cdd – Cytidine deaminase, Klebsiella pneumoniae

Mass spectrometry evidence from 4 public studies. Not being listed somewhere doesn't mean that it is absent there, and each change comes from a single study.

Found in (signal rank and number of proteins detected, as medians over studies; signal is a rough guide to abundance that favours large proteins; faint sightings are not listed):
cultured cells — rank 1000 of 1700 (3 studies, 360 to 1200)

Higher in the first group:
PaDBS1R1 (5.8 µmol/L) vs untreated, in sensitive strain, in PaDBS1R1-sensitive Klebsiella pneumoniae grown in LB medium: 1.6-fold (n=3)

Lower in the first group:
resistant vs sensitive strain, both grown with 5.8 µmol/L PaDBS1R1, in PaDBS1R1-resistant Klebsiella pneumoniae grown in LB medium vs PaDBS1R1-sensitive Klebsiella pneumoniae grown in LB medium: 2.3-fold (n=3)